Title: Homo sapiens FN3KRP, Ketosamine-3-kinase (entries 1 to 241 of 725)

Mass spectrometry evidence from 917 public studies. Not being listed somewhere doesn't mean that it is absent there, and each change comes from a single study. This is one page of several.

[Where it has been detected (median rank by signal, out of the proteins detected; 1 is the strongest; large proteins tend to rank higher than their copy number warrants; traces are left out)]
• anterior lens capsule [#330 of 5500 (1 study)]
• CA1 region of hippocampus [#620 of 5300 (1 study)]
• prostate cancer organoids [#740 of 7100 (1 study)]
• entorhinal cortex [#700 of 4800 (1 study)]
• red blood cells [#310 of 800 (4 studies, 170 to 380)]
• blood [#350 of 950 (3 studies, 270 to 590)]
• midbrain organoids [#930 of 6300 (1 study)]
• intestine [#630 of 2600 (1 study)]
• lens [#390 of 880 (2 studies, 300 to 480)]
• metastatic tumor [#610 of 2100 (1 study)]
• perirhinal cortex [#980 of 4900 (1 study)]
• cervical squamous cell carcinoma cells [#1100 of 6300 (1 study)]
• CD34+ hematopoietic stem/progenitor cells [#1200 of 7000 (1 study)]
• reticulocytes [#530 of 1200 (1 study)]
• articular chondrocytes [#1400 of 7200 (1 study)]
• hippocampus [#1000 of 4100 (4 studies, 580 to 1200)]
• Merkel cell carcinoma xenograft tumor (Homo sapiens with Mus musculus) [#1700 of 11000 (1 study)]
• HLE-B3 cells [#1100 of 4600 (1 study)]
• thoracic aorta [#1400 of 6800 (1 study)]
• white matter [#920 of 3100 (4 studies, 800 to 1800)]
• infected red blood cells (Plasmodium falciparum with Homo sapiens) [#720 of 1900 (1 study)]
• premotor cortex [#1000 of 3700 (1 study)]
• neutrophils [#950 of 3200 (3 studies, 590 to 1700)]
• EBC-1 cells [#1400 of 7100 (1 study)]
• 1321N1 cells [#1800 of 11000 (1 study)]
• PANC-1 and stellate cell co-culture [#840 of 2200 (1 study)]
• colon goblet cells [#1500 of 6800 (1 study)]
• bone marrow reticulocytes [#760 of 1700 (1 study)]
• SaOS-2 cells [#1500 of 7000 (1 study)]
• KM12C cells [#1500 of 6800 (1 study)]
• gastric tumor tissue immune cells [#750 of 1600 (1 study)]
• cerebellum [#1100 of 3700 (5 studies, 960 to 2400)]
• medulloblastoma tumor [#1700 of 8300 (1 study)]
• thyroid [#830 of 1900 (1 study)]
• olfactory bulb [#1000 of 3000 (2 studies, 950 to 1100)]
• cerebral cortex [#1400 of 5500 (5 studies, 910 to 1900)]
• brain [#1300 of 4700 (5 studies, 980 to 2900)]
• dorsolateral prefrontal cortex [#1000 of 2800 (1 study)]
• T24 cells [#1500 of 6100 (2 studies, 860 to 2200)]
• intervertebral disc [#740 of 1400 (1 study)]
• infrarenal aorta [#960 of 2300 (1 study)]
• skin-derived mast cells [#1300 of 4100 (1 study)]
• neural progenitor cells [#1700 of 7300 (3 studies, 1300 to 3000)]
• SK-MEL-28 cells [#2100 of 11000 (1 study)]
• germinal vesicle oocytes [#1600 of 6000 (1 study)]
• amygdala [#830 of 1700 (1 study)]
• ABC-1 cells [#1200 of 3300 (1 study)]
• breast [#1600 of 5900 (3 studies, 1500 to 2900)]
• thrombus [#870 of 1800 (2 studies, 820 to 910)]
• prefrontal cortex [#830 of 1600 (3 studies, 450 to 1900)]
• medulla oblongata [#1100 of 2900 (1 study)]
• mammary xenograft tumor (Homo sapiens with Mus musculus) [#1900 of 8100 (1 study)]
• interventricular septum [#1600 of 5400 (1 study)]
• B cells [#1400 of 4400 (2 studies, 1100 to 1700)]
• luminal progenitor cells [#1600 of 5800 (1 study)]
• glioblastoma tumor [#1200 of 3100 (1 study)]
• double-positive cells [#1600 of 5800 (1 study)]
• bile [#980 of 2000 (2 studies, 890 to 1100)]
• LX-2 cells [#1900 of 7300 (2 studies, 1800 to 2000)]
• cortical organoids [#1500 of 4900 (4 studies, 1300 to 2200)]
• adipose tissue mast cells [#1200 of 3000 (1 study)]
• neurons [#1700 of 5800 (1 study)]
• frontal cortex [#1300 of 3700 (5 studies, 870 to 2100)]
• ventricular zone [#1100 of 2600 (1 study)]
• mural thrombus [#920 of 1700 (1 study)]
• LNCaP AI cells [#1800 of 6700 (1 study)]
• HK-2 cells (Homo sapiens with Severe acute respiratory syndrome coronavirus 2) [#1500 of 4300 (1 study)]
• melanoma tumor [#1200 of 2700 (1 study)]
• gastric tumor tissue [#850 of 1500 (1 study)]
• uterine fluid [#1100 of 2400 (1 study)]
• LGG275 astrocytoma cells [#1600 of 5300 (1 study)]
• colon [#1500 of 4400 (5 studies, 1300 to 3100)]
• jejunal enteroids [#1800 of 6700 (1 study)]
• visceral adipose tissue [#980 of 1900 (2 studies, 950 to 1000)]
• 2-cell embryo [#1800 of 6100 (1 study)]
• PNT1A cells [#1700 of 5300 (1 study)]
• lung endothelial cells [#2100 of 8500 (1 study)]
• kidney endothelial cells [#2100 of 8500 (1 study)]
• pancreatic neuroendocrine neoplasm [#1900 of 7000 (1 study)]
• skin tumor [#1900 of 6500 (1 study)]
• blood platelets [#1400 of 3700 (2 studies, 1100 to 1700)]
• ovarian tumor [#2000 of 7300 (3 studies, 1900 to 2600)]
• SW620 cells [#1900 of 6800 (3 studies, 1500 to 3000)]
• meninges [#1200 of 2800 (2 studies, 1000 to 1400)]
• skin organoid epidermis [#2000 of 7100 (1 study)]
• A375R cells [#1800 of 5600 (1 study)]
• naive T cells [#1700 of 5400 (1 study)]
• glioblastoma cells [#1900 of 6400 (5 studies, 1300 to 4700)]
• Ewing sarcoma cells [#2000 of 7300 (1 study)]
• MKL-1 cells (Homo sapiens with Merkel cell polyomavirus) [#1500 of 3900 (1 study)]
• brain organoids (Homo sapiens with Oropouche virus) [#1700 of 5200 (1 study)]
• SW1990 cells [#2000 of 7000 (1 study)]
• Huh7 cells [#2200 of 8200 (5 studies, 720 to 4700)]
• SNU-387 cells [#1900 of 6300 (2 studies)]
• RMG-1 cells [#1200 of 2500 (1 study)]
• colon organoids [#1700 of 4800 (2 studies, 1400 to 2000)]
• gastric tumor stroma [#950 of 1500 (1 study)]
• medulloblastoma [#2100 of 7700 (2 studies, 1700 to 2600)]
• BEAS-2B cells [#1700 of 5100 (2 studies, 1700 to 1800)]
• A549-ACE2 cells (Homo sapiens with Severe acute respiratory syndrome coronavirus 2) [#1800 of 5700 (3 studies, 1600 to 2400)]
• skin mast cells [#1300 of 2900 (1 study)]
• lung [#1800 of 5300 (6 studies, 890 to 2800)]
• bronchial epithelial cells (Homo sapiens with Severe acute respiratory syndrome coronavirus 2) [#1800 of 5400 (1 study)]
• jejunal enterocytes [#1900 of 6200 (1 study)]
• tumor [#1900 of 6200 (1 study)]
• chronic lymphocytic leukemia cells [#1500 of 3800 (3 studies, 1300 to 2800)]
• A549-ACE2 cells [#1900 of 5700 (3 studies, 1800 to 2500)]
• cerebellar cortex [#960 of 1500 (1 study)]
• T47D cells [#1700 of 4800 (7 studies, 990 to 3200)]
• prostate tumor orthograft (Homo sapiens with Mus musculus) [#1400 of 3000 (1 study)]
• kidney [#1500 of 3800 (4 studies, 1500 to 2200)]
• bronchial epithelial cells [#1800 of 5500 (1 study)]
• kidney tubulointerstitium [#2100 of 6800 (1 study)]
• limbal epithelial stem cells [#1600 of 4100 (1 study)]
• OPM-2 cells [#2300 of 8100 (1 study)]
• epidermis [#1300 of 2600 (1 study)]
• transplanted colon organoids [#1700 of 4700 (1 study)]
• head and neck squamous cell carcinoma tumor [#2400 of 9200 (1 study)]
• THP-1 cells [#1800 of 5100 (13 studies, middle half 1200 to 2800)]
• BT-474 cells [#1900 of 5800 (4 studies, 1400 to 3200)]
• HMEC-1 cells [#1500 of 3300 (1 study)]
• liver spheroids [#2000 of 5900 (1 study)]
• cardiac endothelial cells [#2300 of 8400 (1 study)]
• memory T cells [#1900 of 5500 (1 study)]
• glioblastoma stem cells [#1500 of 3400 (1 study)]
• SEM cells [#2300 of 8100 (1 study)]
• A549-ACE2 cells (Homo sapiens with Severe acute respiratory syndrome-related coronavirus) [#1900 of 5700 (1 study)]
• CD4+CCR6+ T cells [#1800 of 5000 (1 study)]
• breast tumor [#1800 of 4900 (3 studies, 1300 to 2800)]
• A549 cells (Homo sapiens with Influenza A virus) [#2200 of 7100 (4 studies, 1300 to 3400)]
• H4 neuroglioma cells [#1500 of 3500 (1 study)]
• skin [#1800 of 4700 (5 studies, 810 to 3300)]
• KM12SM cells [#2100 of 6700 (1 study)]
• A549 cells (Homo sapiens with Influenza B virus) [#1900 of 5300 (1 study)]
• bronchial epithelial cells (Homo sapiens with Severe acute respiratory syndrome-related coronavirus) [#1900 of 5400 (1 study)]
• PC-3 cells [#2200 of 6900 (7 studies, 1900 to 2800)]
• H460 cells [#2100 of 6500 (1 study)]
• LS180 cells [#2700 of 11000 (1 study)]
• AML cells [#2000 of 6000 (3 studies, 1600 to 3700)]
• CD8+ T cells [#1200 of 2100 (1 study)]
• SW480 cells [#2200 of 7400 (6 studies, 1500 to 3600)]
• MDA-MB-468 cells [#2100 of 6700 (3 studies, 1800 to 3300)]
• A549 cells [#2100 of 6400 (25 studies, middle half 1800 to 2600)]
• pancreas [#1900 of 5400 (4 studies, 1300 to 2500)]
• pancreatic stellate cells [#1700 of 4200 (1 study)]
• HD-MB03 cells [#1700 of 4300 (2 studies, 1000 to 2400)]
• myotubes [#1800 of 4800 (1 study)]
• colon submucosa/wall [#1400 of 3000 (1 study)]
• Ishikawa cells [#1900 of 5400 (2 studies, 1600 to 2300)]
• liver endothelial cells [#2400 of 8400 (1 study)]
• MFM223 and MDA-MB-231 cells [#2200 of 6900 (1 study)]
• iPSC-derived astrocytes (Homo sapiens with JC polyomavirus) [#2300 of 7600 (1 study)]
• HCC1937 cells [#1700 of 4100 (1 study)]
• Calu-3 cells (Homo sapiens with Severe acute respiratory syndrome coronavirus 2) [#2300 of 7400 (4 studies, 2200 to 3900)]
• cerebral organoids [#2100 of 6100 (7 studies, 1100 to 3900)]
• subcutaneous adipose tissue [#1300 of 2200 (3 studies, 1000 to 1900)]
• blood neutrophils [#1700 of 4000 (7 studies, 850 to 2400)]
• microglia [#2300 of 7200 (1 study)]
• rectal cancer [#1700 of 4000 (1 study)]
• bone marrow plasma cells [#1900 of 4900 (2 studies, 1600 to 2200)]
• jejunal mucosa [#2200 of 6400 (1 study)]
• iPSC-derived microglia [#1900 of 5000 (2 studies, 1200 to 2700)]
• induced neurons [#2400 of 7600 (3 studies, 2200 to 3700)]
• pancreatic stroma [#1200 of 2000 (1 study)]
• appendix [#1200 of 2000 (1 study)]
• peripheral blood mononuclear cells [#2100 of 5900 (5 studies, 1300 to 3200)]
• tear fluid [#1500 of 3100 (3 studies, 1100 to 1600)]
• NB1 cells [#2500 of 8300 (2 studies, 2400 to 2600)]
• stratum corneum [#1600 of 3500 (1 study)]
• HepAD38 cells [#1800 of 4400 (1 study)]
• choroid plexus organoids [#2200 of 6300 (1 study)]
• HEK293 Flp-In cells [#2500 of 8400 (1 study)]
• ovarian carcinoma [#1800 of 4400 (1 study)]
• LP-1 cells [#2500 of 8100 (1 study)]
• epidermis of skin equivalent [#1700 of 3700 (1 study)]
• synovial fibroblasts [#2100 of 6000 (1 study)]
• SH-SY5Y cells [#2400 of 7300 (14 studies, middle half 1900 to 2500)]
• amnion [#1300 of 2100 (1 study)]
• organotypic epidermis [#2300 of 6700 (1 study)]
• metastatic pancreatic ductal adenocarcinoma tumor [#2300 of 7000 (1 study)]
• heart [#1800 of 4200 (1 study)]
• OECM-1 cells [#2300 of 6700 (1 study)]
• temporal artery [#1800 of 4200 (1 study)]
• podocytes [#1400 of 2700 (2 studies, 1200 to 1700)]
• MCF10A cells [#2400 of 7200 (5 studies, 890 to 3200)]
• myocardium [#2200 of 6000 (1 study)]
• spleen [#1600 of 3200 (1 study)]
• mobilized peripheral blood CD34+ cells [#2500 of 8300 (1 study)]
• aortic valve [#1700 of 3800 (1 study)]
• U251 cells [#2100 of 5400 (3 studies, 1900 to 2600)]
• pancreatic islets [#2200 of 5800 (2 studies, 1800 to 2500)]
• femoral artery [#1700 of 3600 (1 study)]
• hippocampal graft (Homo sapiens with Mus musculus) [#2500 of 7600 (1 study)]
• RPE1 cells [#2000 of 5100 (2 studies, 2000 to 2100)]
• induced regulatory T cells [#1700 of 3500 (1 study)]
• HepG2 cells [#2300 of 6700 (17 studies, middle half 2200 to 3300)]
• iPSC-derived astrocytes [#2400 of 6900 (2 studies, 1900 to 2800)]
• lymph node [#1300 of 2000 (1 study)]
• BT-549 cells [#2400 of 7000 (3 studies, 1600 to 2600)]
• colorectal adenoma [#2300 of 6300 (2 studies, 1400 to 3200)]
• A549 cells (Homo sapiens with Simian adenovirus Y25 with Severe acute respiratory syndrome coronavirus 2) [#2300 of 6400 (1 study)]
• platelets [#1700 of 3300 (4 studies, 1200 to 2100)]
• U1 cells (Homo sapiens with Human immunodeficiency virus 1) [#2300 of 6400 (1 study)]
• cholangiocytes [#2500 of 7500 (1 study)]
• meningioma [#1300 of 2100 (1 study)]
• MD55A3 cells [#2500 of 7700 (1 study)]
• mitral valve [#1600 of 3000 (1 study)]
• liver [#2000 of 4800 (18 studies, middle half 1800 to 2500)]
• primary hepatocytes [#2200 of 5400 (2 studies, 2000 to 2300)]
• neural stem cell spheroids [#1500 of 2600 (1 study)]
• RCC4 cells [#2400 of 6300 (1 study)]
• LM3 cells [#2200 of 5300 (1 study)]
• right atrium [#2100 of 5200 (2 studies, 1800 to 2500)]
• prostate cancer cells [#2700 of 8400 (2 studies)]
• Jurkat cells [#2400 of 6500 (13 studies, middle half 2000 to 3300)]
• myoblasts (Homo sapiens with Zika virus) [#1700 of 3300 (1 study)]
• brainstem [#1900 of 4000 (1 study)]
• temporal cortex [#2200 of 5300 (1 study)]
• synovial membrane [#2500 of 7000 (1 study)]
• skull [#1900 of 4200 (2 studies, 1400 to 2500)]
• substantia nigra [#2100 of 5000 (2 studies, 1200 to 3100)]
• colorectal tumor [#2500 of 7000 (2 studies)]
• brain endothelial cells [#2800 of 8500 (1 study)]
• RPTEC/TERT1 cells [#1900 of 4000 (1 study)]
• HFFF-TERT fibroblasts (Homo sapiens with human cytomegalovirus) [#2300 of 5800 (1 study)]
• pancreatic tumor [#2700 of 8200 (2 studies, 1500 to 4000)]
• leukemic stem/progenitor cells [#2700 of 7800 (1 study)]
• kidney tubular epithelial cells [#2900 of 9200 (1 study)]
• HCCLM3 cells [#2300 of 5800 (1 study)]
• HaCaT cells [#2800 of 8400 (3 studies, 2800 to 3600)]
• intermediate monocytes [#2000 of 4100 (1 study)]
• T-ALL cells [#2600 of 7500 (1 study)]
• aortic endothelial cells [#2400 of 6100 (2 studies, 2300 to 2500)]
• vertebra [#2300 of 5700 (1 study)]
• iPSC-derived dopaminergic neurons [#2900 of 8800 (1 study)]
• lymphoma cell lines [#2900 of 9100 (1 study)]
• umbilical cord blood [#1400 of 2200 (1 study)]
• Hs 578T cells [#2300 of 5500 (1 study)]
• urinary bladder [#2100 of 4600 (1 study)]
• esophagus [#2400 of 5800 (3 studies, 1400 to 3300)]
• pelvis [#2300 of 5400 (1 study)]